# Fabp4, Fatty acid-binding protein, adipocyte, Mus musculus

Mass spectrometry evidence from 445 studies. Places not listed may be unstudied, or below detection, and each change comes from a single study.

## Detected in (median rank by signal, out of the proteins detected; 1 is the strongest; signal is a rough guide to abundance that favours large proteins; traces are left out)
• gonadal adipose tissue — no. 1 of 6400 (1 study)
• visceral adipose tissue — no. 2 of 6300 (2 studies, 1 to 2)
• gonadal white adipocytes — no. 2 of 7600 (1 study)
• adipose tissue — no. 2 of 6500 (1 study)
• subcutaneous white adipose tissue — no. 2 of 6100 (3 studies, 1 to 7)
• subcutaneous adipose tissue — no. 2 of 6200 (2 studies, 1 to 4)
• epididymal white adipose tissue — no. 3 of 4800 (5 studies, 1 to 10)
• brown adipose tissue — no. 6 of 3800 (12 studies, middle half 3 to 23)
• peritoneal macrophages — no. 14 of 6800 (1 study)
• mammary xenograft tumor (Homo sapiens with Mus musculus) — no. 17 of 8100 (1 study)
• gonadal white adipose tissue — no. 7 of 1000 (1 study)
• skeletal muscle endothelial cells — no. 14 of 810 (1 study)
• liver sinusoidal endothelial cells — no. 50 of 6500 (1 study)
• heart endothelial cells — no. 20 of 820 (1 study)
• thymus — no. 74 of 7900 (2 studies, 33 to 120)
• ear dermis — no. 45 of 2000 (1 study)
• aorta — no. 55 of 2800 (6 studies, 23 to 300)
• neuroblastoma tumor — no. 100 of 8200 (2 studies, 98 to 110)
• back skin dermis — no. 51 of 1900 (1 study)
• peritoneal exudate cells — no. 85 of 4700 (1 study)
• soleus muscle — no. 78 of 3500 (8 studies, middle half 68 to 110)
• submandibular gland — no. 88 of 3900 (1 study)
• paw skin — no. 130 of 6900 (2 studies, 95 to 160)
• rectus femoris muscle — no. 79 of 2700 (1 study)
• sciatic nerve — no. 120 of 5500 (4 studies, 65 to 170)
• thoracic aorta — no. 110 of 4400 (2 studies, 46 to 170)
• left ventricle — no. 110 of 4600 (7 studies, 54 to 390)
• diaphragm — no. 130 of 6100 (1 study)
• heart infarct border zone — no. 91 of 2900 (1 study)
• right ventricle — no. 120 of 4800 (4 studies, 100 to 290)
• skeletal muscle — no. 100 of 3000 (18 studies, middle half 74 to 140)
• kidney (Mus musculus with Mouse kidney parvovirus) — no. 88 of 2100 (1 study)
• alveolar macrophages — no. 120 of 4000 (1 study)
• heart — no. 120 of 3300 (40 studies, middle half 83 to 140)
• muscle — no. 130 of 3500 (3 studies, 120 to 210)
• heart left ventricle — no. 110 of 2500 (8 studies, middle half 100 to 120)
• back skin — no. 130 of 3600 (1 study)
• liver endothelial cells — no. 140 of 4100 (1 study)
• peripheral nerve — no. 130 of 2900 (1 study)
• kidney glomerulus — no. 220 of 8800 (1 study)
• glomerular endothelial cells — no. 170 of 4000 (1 study)
• right atrium — no. 200 of 5500 (2 studies, 170 to 240)
• left atrium — no. 210 of 5300 (2 studies, 190 to 220)
• IMG microglial cells — no. 250 of 7700 (2 studies, 230 to 270)
• stomach — no. 260 of 7700 (3 studies, 210 to 310)
• synovial fluid — no. 130 of 2000 (1 study)
• urinary catheter (Mus musculus with Enterococcus faecalis) — no. 35 of 140 (1 study)
• extensor digitorum longus muscle — no. 180 of 3400 (2 studies, 120 to 230)
• muscle-tendon junction — no. 180 of 3400 (1 study)
• large intestine — no. 270 of 7300 (1 study)
• glomerulus — no. 210 of 4200 (5 studies, 170 to 930)
• cecum — no. 210 of 4200 (1 study)
• skin — no. 180 of 2600 (4 studies, 10 to 430)
• gastrocnemius muscle — no. 170 of 2300 (8 studies, middle half 130 to 200)
• quadriceps muscle — no. 200 of 3100 (3 studies, 120 to 310)
• aortic arch — no. 150 of 1700 (3 studies, 67 to 600)
• immortalized bone marrow-derived macrophages — no. 250 of 4400 (5 studies, 170 to 1400)
• carotid artery — no. 64 of 300 (1 study)
• tibialis anterior muscle — no. 170 of 1900 (4 studies, 120 to 220)
• cardiomyocytes — no. 170 of 1800 (3 studies, 130 to 250)
• kidney — no. 280 of 4800 (28 studies, middle half 230 to 590)
• cardiac endothelial cells — no. 200 of 2100 (1 study)
• 3T3-L1 adipocytes — no. 230 of 3000 (1 study)
• BV-2 cells — no. 340 of 6000 (5 studies, 160 to 1700)
• small intestine — no. 320 of 5200 (3 studies, 270 to 410)
• flexor digitorum brevis muscle — no. 200 of 1700 (1 study)
• bone marrow — no. 320 of 4400 (4 studies, 67 to 1000)
• intestine — no. 320 of 4500 (3 studies, 180 to 1300)
• triceps brachii muscle — no. 220 of 2000 (1 study)
• prostate — no. 280 of 3100 (2 studies, 22 to 540)
• Hoxb8-derived macrophages — no. 370 of 5100 (2 studies, 120 to 620)
• blood plasma — no. 180 of 900 (8 studies, middle half 150 to 220)
• sublingual gland — no. 380 of 3900 (1 study)
• cortical thymic epithelial cells — no. 350 of 2900 (1 study)
• pelvis — no. 500 of 6100 (1 study)
• ileum — no. 260 of 1600 (3 studies, 74 to 760)
• cerebrospinal fluid — no. 290 of 1900 (4 studies, 240 to 760)
• tendon — no. 380 of 3000 (2 studies, 61 to 700)
• calvaria — no. 480 of 4600 (1 study)
• lung — no. 510 of 5000 (18 studies, middle half 340 to 1100)
• pancreas — no. 500 of 4800 (4 studies, 260 to 590)
• gastric epithelial cells — no. 480 of 4400 (1 study)
• seminal vesicle — no. 180 of 560 (1 study)
• blood plasma (Mus musculus with Candida albicans) — no. 160 of 450 (1 study)
• colon — no. 440 of 3300 (12 studies, middle half 240 to 530)
• skeletal muscle fibers — no. 310 of 1700 (2 studies, 240 to 370)
• femur — no. 480 of 3700 (2 studies, 180 to 790)
• efferent mesenteric lymph — no. 160 of 350 (1 study)
• jejunum — no. 580 of 4500 (4 studies, 160 to 1200)
• ileum (Mus musculus with Schistosoma mansoni) — no. 290 of 1100 (1 study)
• forearm bone — no. 750 of 6400 (1 study)
• lymph node fibroblastic reticular cells — no. 510 of 2800 (1 study)
• spleen — no. 910 of 8300 (5 studies, 360 to 1600)
• bone marrow-derived dendritic cells — no. 510 of 2600 (1 study)
• blood serum — no. 270 of 680 (2 studies, 190 to 340)
• cochlea — no. 370 of 1300 (1 study)
• macrophages — no. 770 of 5500 (2 studies, 56 to 1500)
• embryonic heart ventricle — no. 230 of 500 (1 study)
• bone marrow-derived dendritic cells (Mus musculus with Murine coronavirus) — no. 530 of 2600 (1 study)
• pancreatic islets — no. 830 of 5700 (4 studies, 750 to 5500)
• distal colon — no. 860 of 6000 (1 study)
• cardiac outflow tract — no. 880 of 6200 (1 study)
• proximal colon — no. 880 of 5900 (1 study)
• Hepa 1-6 cells — no. 1000 of 7800 (1 study)
• nucleus pulposus — no. 760 of 4300 (1 study)
• urine — no. 420 of 1300 (2 studies, 300 to 550)
• bone marrow-derived macrophages — no. 860 of 5100 (11 studies, middle half 400 to 1300)
• bronchoalveolar lavage fluid — no. 470 of 1500 (2 studies, 130 to 820)
• ovary — no. 1000 of 6900 (2 studies, 860 to 1100)
• pericytes — no. 910 of 5000 (1 study)
• preosteoclasts — no. 980 of 5600 (1 study)
• forepaw — no. 780 of 3500 (1 study)
• immortalized macrophages — no. 870 of 3400 (2 studies, 560 to 1200)
• colon (Mus musculus with Citrobacter rodentium) — no. 1000 of 4700 (1 study)
• peritoneal mast cells — no. 1000 of 4700 (1 study)
• aortic root — no. 760 of 2400 (1 study)
• liver-recruited macrophages — no. 1100 of 4600 (1 study)
• kidney cortex — no. 670 of 1700 (2 studies, 440 to 910)
• liver — no. 1200 of 4800 (86 studies, middle half 810 to 1400)
• hepatocellular carcinoma tumor — no. 560 of 1100 (1 study)
• bone marrow-derived macrophages (Mus musculus with Mycobacterium avium) — no. 800 of 2100 (1 study)
• abscess interface (Mus musculus with Staphylococcus aureus) — no. 820 of 2200 (1 study)
• superior mesenteric artery — no. 870 of 2400 (1 study)
• kidney tubules — no. 1400 of 6100 (2 studies, 1300 to 1500)
• intestinal crypts — no. 1200 of 4100 (1 study)
• lineage-negative bone marrow cells — no. 1300 of 4000 (1 study)
• small mesenteric artery — no. 680 of 1100 (1 study)
• glomeruli — no. 2100 of 9700 (1 study)
• bEnd.3 cells — no. 1700 of 5300 (2 studies, 1600 to 1800)
• trachea — no. 870 of 1300 (1 study)
• lung tumor — no. 1900 of 5500 (1 study)
• E0771 cells — no. 2100 of 6000 (1 study)
• lung neutrophils — no. 1700 of 3800 (1 study)
• kidney abscess (Mus musculus with Staphylococcus aureus) — no. 1300 of 2100 (1 study)
• dorsal root ganglion — no. 2400 of 6600 (2 studies, 2100 to 2700)
• sperm — no. 2000 of 4600 (2 studies, 1500 to 2400)
• spinal cord — no. 1700 of 3400 (4 studies, 1600 to 3100)
• podocytes — no. 1900 of 3500 (1 study)
• lung fibroblasts — no. 2700 of 7100 (1 study)
• blood myeloid cells — no. 2500 of 6000 (1 study)
• embryonic fibroblasts — no. 2600 of 6500 (11 studies, middle half 2100 to 3400)
• tenocytes — no. 2600 of 6200 (1 study)
• ML-1 cells — no. 3100 of 7000 (1 study)
• fetal liver HSPCs — no. 2300 of 3800 (1 study)
• bloodstream-form parasites (Trypanosoma brucei brucei with Mus musculus) — no. 3000 of 5300 (1 study)
• N9 microglia — no. 3200 of 6300 (1 study)
• cortical astrocytes — no. 3400 of 6500 (1 study)
• frontal cortex — no. 2900 of 4200 (1 study)
• hepatocytes — no. 3700 of 7100 (2 studies, 2800 to 4700)
• testis — no. 3900 of 7200 (5 studies, 1100 to 4900)
• fibroblasts — no. 4200 of 7900 (1 study)
• LLC cells — no. 3800 of 5500 (1 study)
• intestinal epithelial cells — no. 4500 of 7300 (1 study)
• spinal cord macrophages — no. 5400 of 8400 (1 study)
• colon epithelial cells — no. 5400 of 7700 (1 study)

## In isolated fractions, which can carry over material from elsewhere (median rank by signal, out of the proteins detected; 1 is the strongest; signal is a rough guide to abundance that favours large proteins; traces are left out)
• gonadal white adipocytes, culture medium — no. 1 of 6900 (1 study)
• adipocytes, extracellular vesicles — no. 43 of 1800 (1 study)
• blood serum, VLDL — no. 35 of 960 (1 study)
• skeletal muscle, soluble fraction — no. 68 of 3100 (1 study)
• kidney, nuclear extract — no. 110 of 7200 (1 study)
• blood serum, LDL — no. 30 of 400 (1 study)
• brown adipocytes, mitochondria — no. 88 of 3200 (1 study)
• heart left ventricle, soluble fraction — no. 120 of 3800 (1 study)
• mesothelial cells, cytosol — no. 150 of 4200 (1 study)
• skeletal muscle, cytosol — no. 92 of 1500 (1 study)
• lung, nuclear extract — no. 210 of 7400 (1 study)
• heart, membranes — no. 150 of 3800 (2 studies, 110 to 200)
• heart, amyloid fibrils — no. 48 of 310 (1 study)
• brown adipose tissue, mitochondria — no. 130 of 1100 (6 studies, 120 to 160)
• blood serum, HDL — no. 110 of 610 (1 study)
• gastrocnemius muscle, soluble fraction — no. 340 of 4300 (1 study)
• dental epithelium, nucleus — no. 230 of 2000 (1 study)
• dental epithelium, cytoplasm — no. 200 of 790 (1 study)
• heart, mitochondria — no. 270 of 1300 (8 studies, middle half 180 to 360)
• heart, decellularized extracellular matrix — no. 390 of 2600 (1 study)
• bone marrow neutrophils, neutrophil extracellular traps — no. 720 of 4600 (1 study)
• dermal microvascular endothelial cells, extracellular vesicles — no. 640 of 3300 (1 study)
• skeletal muscle, insoluble fraction — no. 530 of 1800 (1 study)
• liver, membranes — no. 800 of 3500 (1 study)
• bone marrow, cytoplasm — no. 1300 of 7300 (1 study)
• brain microvessels, microvascular fragments — no. 1500 of 9100 (1 study)
• small intestinal epithelial cells, cytosol — no. 1100 of 4900 (1 study)
• liver, post-nuclear supernatant — no. 1000 of 3800 (1 study)
• liver, cytoplasm — no. 1400 of 6600 (1 study)
• mesothelial cells, membranes — no. 1600 of 6000 (1 study)

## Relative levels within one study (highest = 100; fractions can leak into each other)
• right ventricle 100, left ventricle 74, right atrium 37, left atrium 29
• glomerular endothelial cells 100, podocytes 5, mesangial cells 1
• heart 100, kidney 32, skeletal muscle 27, lung 27, down to cerebellum 15
• kidney 100, liver 28, brain 21
• lung 100, kidney 45, spleen 8
• tendon 100, muscle-tendon junction 53, skeletal muscle 45
• BV-2 cells 100, cultured microglia 4
• kidney 100, liver 18, brain 8
• gonadal adipose tissue 100, subcutaneous white adipose tissue 92, heart 14, skeletal muscle 10, down to brain 1
• sciatic nerve 100, paw skin 51, dorsal root ganglion 3, dorsal spinal cord 1

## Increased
• angiotensin II infusion vs saline — aorta segments of adult male Apoe-/- mice — 1.6x (n=48)
• angiotensin II infusion vs saline — aorta segments of adult male Ldlr-/- mice — 1.7x (n=48)
• voluntary wheel running vs sedentary, female mice at ZT16 — biceps femoris muscle of young mice — 1.7x (n=3)
• high-fat diet vs chow diet, both without exercise — blood plasma of male C57BL/6J mice — 4.8x (n=11)
• LPS (4 h) vs saline — top7-abundant-protein-depleted plasma of C57BL/6J mice — 3x (n=3)
• 5 days after Trypanosoma brucei brucei infection vs before infection, in haptoglobin-knockout mice — blood plasma of haptoglobin-knockout mice — 4.1x (n=4)
• adenine-induced chronic kidney disease vs control diet, both vehicle-treated — tibial bone marrow of adult male C57BL/6JCrl mice — 1.5x (n=5)
• Compound 27 Elovl1 inhibitor (5 days) vs vehicle — cytoplasmic fraction of bone marrow cells from INR leukemic mice co-cultured with bone marrow endothelial cells — 3.5x (n=3)
• LPS plus dexamethasone vs LPS alone (24 h) — bone marrow-derived macrophages differentiated in vitro with M-CSF from C57BL/6J mice — 2.2x (n=4)
• cold (6 °C) for 3 days vs thermoneutrality (30 °C) — crude mitochondrial fraction from brown adipose tissue of adult mice — 1.7x (n=3)
• cold (6 °C) for 7 days vs thermoneutrality (30 °C) — crude mitochondrial fraction from brown adipose tissue of adult mice — 1.6x (n=3)
• DSS-induced colitis vs healthy control — colon of adult C57BL/6 mice — 1.6x (n=2)
• C. rodentium-attached vs non-attached cells, wild-type infection at 6 dpi — EpCAM+ colonic epithelial cells sorted from distal colon of C57BL/6 mice — 5x (n=3)
• C. rodentium-attached vs non-attached cells, CRM12 infection at 6 dpi — EpCAM+ colonic epithelial cells sorted from distal colon of C57BL/6 mice — 4.7x (n=3)
• treated vs untreated — distal colon of mice — 1.5x (n=8)
• COX10 knockout vs wild type — gastrocnemius muscle of adult male mice — 1.7x (n=3)
• 6-AN/Cys@ZIF-8 (24 h) vs untreated — mouse Hepa1-6 hepatoma cells — 1.9x (n=4)
• Pam3CSK4 (100 ng/mL, 6 h) vs untreated — immortalized bone-marrow-derived macrophages from mice — 3.5x (n=3)
• extracellular Kdo2-lipid A (1 ng/mL, 24 h) vs untreated — immortalized bone-marrow-derived macrophages from mice — 2.6x (n=3)
• transfected Kdo2-lipid A (1 ng/mL, 24 h) vs untreated — immortalized bone-marrow-derived macrophages from mice — 2x (n=3)
• Pam3CSK4 priming then transfected Kdo2-lipid A vs untreated — immortalized bone-marrow-derived macrophages from mice — 3.5x (n=3)
• Pam3CSK4 priming then transfected lipid IVa vs untreated — immortalized bone-marrow-derived macrophages from mice — 2.7x (n=3)
• DEN-induced tumor vs saline-treated liver — mitochondria isolated from liver of adult C3H/HeJ mice — 5.1x (n=8)
• DEN-induced tumor vs nontumor tissue of DEN-treated mice — mitochondria isolated from liver of adult C3H/HeJ mice — 3.4x (n=9)
• Apc/Smad4 intestinal cancer cachexia vs wild-type littermates, females — liver of C57BL/6N-background mice — 2.4x (n=2)
• Apc/Smad4 intestinal cancer cachexia vs wild-type littermates, males — liver of C57BL/6N-background mice — 1.5x (n=2)
• SEKI melanoma xenograft cachexia vs tumour-free controls, females — liver of BALB/c nude mice — 2x (n=2)
• SEKI melanoma xenograft cachexia vs tumour-free controls, males — liver of BALB/c nude mice — 1.7x (n=2)
• CCl4 vs olive oil control — liver of male C57BL/6 mice — 1.3x (n=3)
• HPRT1 DsiRNA lipid nanoparticles vs no lipid nanoparticles, wild type — liver of mice — 1.9x (n=3)
• high-fat diet vs chow diet, both vehicle-treated — liver tissue of adult male C57BL/6N mice on a high-fat diet vs liver tissue of adult male C57BL/6N mice on a chow diet — 1.6x (n=3)
• hepatocyte Tsc1 knockout with RagA GTP vs wild type — livers of adult female mice after 24 h fasting — 1.4x (n=4)
• advanced NASH (fibrotic) vs normal — liver of mice — 3.3x (n=8)
• liver-specific Lonp1 knockout vs wild type — liver of mice — 1.7x (n=3)
• cold (5 °C) vs thermoneutral (30 °C), 3 weeks — liver of male C57BL/6J mice — 1.7x (n=8)
• hepatocyte-specific Atg7 knockout vs control — cytoplasmic fraction of livers from 3-month-old C57BL/6 mice — 1.7x
• fast food-mimicking diet vs low-fat diet, both at 22 °C for 24 weeks — liver of adult male mice — 1.6x (n=6)
• high-fat diet vs normal chow diet — liver of mice — 1.9x (n=8)
• 450 mOsm/l medium vs 350 mOsm/l control, both at 37 °C — quiescent primary lung fibroblasts from mice, grown to confluence in culture — 1.5x (n=2)
• Neisseria OMVs (50 µg/mL, 24 h) vs PBS — mouse macrophages in culture — 1.8x (n=3)
• 4-hydroxytamoxifen-induced Wnk1 deletion vs ethanol — Wnk1 fl/- MLL-AF9 mouse leukaemia cells grown in culture — 1.4x (n=4)
• cerulein-induced acute pancreatitis vs sham — pancreas of mice — 1.6x (n=6)
• beta-cell Vps41 knockout vs floxed control — pancreatic islets of female mice — 2.2x (n=3)
• voluntary wheel running vs sedentary, female mice at ZT16 — quadriceps muscle of young mice — 1.6x (n=3)
• LPS vs untreated, in ROSA control knockout cells — RAW264.7-Dox-Cas9 mouse macrophage cells with Cas9 induced by doxycycline — 6.5x (n=3)
• 4 weeks vs 1 week of age — spleen of C57BL/6J mice — 2x (n=10)
• human aromatase overexpression (AROM+) vs wild type — testis of 11-month-old male mice — 15x (n=3)

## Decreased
• Lactobacillus reuteri lysate vs untreated, day 8 of differentiation — 3T3-L1 adipocytes differentiated in culture — 3.1x (n=4)
• activated vs naive — primary B cells from mouse lymph nodes — quantified only in Naive (n=3)
• endurance exercise vs no exercise, both on a high-fat diet — blood plasma of male C57BL/6J mice — 2.3x (n=11)
• malaria-associated ARDS at 7 days post-infection vs uninfected control — TCA/acetone-precipitated serum of adult male DBA/2 mice — 14x (n=4)
• bispecific anti-sclerostin/DKK1 antibody vs vehicle, in chronic kidney disease mice — tibial bone marrow of adult male C57BL/6JCrl mice — 1.7x (n=5)
• neonatal vs normal-hearing adult — cochleae of male BALB/c mice vs cochleae of adult male BALB/c mice — 3.8x (n=3)
• 8 weeks high-fat diet vs 8 weeks regular chow — epididymal visceral white adipose tissue of mice — 1.7x (n=5)
• 4 weeks high-fat diet then 4 weeks chow vs 8 weeks regular chow — epididymal visceral white adipose tissue of mice — 2.7x (n=5)
• medium from Atg7 knockout adipocytes vs medium from wild type adipocytes, both on high-fat diet — medium conditioned for 24 h by gonadal white adipose tissue adipocytes from high-fat-diet-fed mice — 3.3x (n=4)
• Ssbp1 knockout vs control — ultrapure mitochondria isolated from hearts of 17-week-old mice — 1.7x (n=5)
• heterozygous Chchd10 mutant knock-in vs wild type — heart tissue of mice — 1.5x (n=4)
• CCDC134 knockout vs control sgRen — Hoxb8-immortalized myeloid progenitors from C57BL/6 mice differentiated into macrophages in culture — 1.9x (n=4)
• extracellular lipid IVa vs extracellular Kdo2-lipid A (1 ng/mL, 24 h) — immortalized bone-marrow-derived macrophages from mice — 1.7x (n=3)
• LPS (6 h) vs untreated, in MARCKS knockout cells — immortalized mouse macrophages with CRISPR MARCKS knockout — 1.5x (n=3)
• LPS (24 h) vs untreated, in MARCKS knockout cells — immortalized mouse macrophages with CRISPR MARCKS knockout — 2x (n=3)
• wild-type Citrobacter rodentium infection vs uninfected — intestinal epithelial cells isolated from the colon of mice — 2.3x (n=2)
• AEP knockout vs wild type — kidney lysosomal fractions of mice — 2.2x (n=3)
• 4 weeks vs 1 week of age — liver of C57BL/6J mice — 2.1x (n=10)
• 32 °C vs 37 °C, both in 350 mOsm/l medium — quiescent primary lung fibroblasts from mice, grown to confluence in culture — 3.5x (n=2)
• Ndufs4 knockout vs non-targeting control — allograft tumors of mouse melanoma cells grown in C57BL/6 mice — 1.3x (n=4)
• Psmb7 knockout vs ROSA control knockout, both stimulated with LPS — RAW264.7-Dox-Cas9 mouse macrophage cells with Cas9 induced by doxycycline — 1.8x (n=3)
• skin incision vs sham — skin of mice — 2.3x (n=3)

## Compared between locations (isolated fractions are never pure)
• cTECs vs mTECs — Mus musculus — 2.9x lower (n=3)
• distal vs proximal colon epithelium — Mus musculus — 1.6x higher (n=4)
• dorsal spinal cord vs dorsal root ganglia — Mus musculus — 4.9x lower (n=6)
• heart vs skeletal muscle — Mus musculus — 3.6x higher (n=4)
• kidney vs brain — Mus musculus — 4.6x higher (n=2)
• kidney vs liver, ZT10 — Mus musculus nuclear extract — 13x higher (n=3)
• left atrium vs left ventricle — heart tissue of mice — 2.5x lower (n=3)
• liver vs brain — Mus musculus — 2.4x higher (n=2)
• lung vs kidney — Mus musculus — 1.9x higher (n=3)
• lung vs liver, ZT7 — Mus musculus nuclear extract — 31x higher (n=3)
• lung vs liver, ZT10 — Mus musculus nuclear extract — 4.2x higher (n=3)
• mesangial cells vs endothelial cells — Mus musculus — 130x lower (n=5)
• sorted mast cells vs total peritoneal exudate cells — Mus musculus — 3.3x lower (n=6)
• podocytes vs endothelial cells — Mus musculus — 20x lower (n=5)
• right atrium vs right ventricle — heart tissue of mice — 2.6x lower (n=3)
• epithelial cell-enriched fraction vs whole jejunum tissue — Mus musculus — 11x lower (n=9)
• tendon vs central muscle — soleus muscle of mice, dissected into parts — 2.1x higher (n=4)

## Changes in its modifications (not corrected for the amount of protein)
• T30 phosphorylation (P04117): insulin stimulation vs no insulin, both untreated — 3T3-L1 adipocytes differentiated in culture from fibroblasts — 1.7x lower (n=4)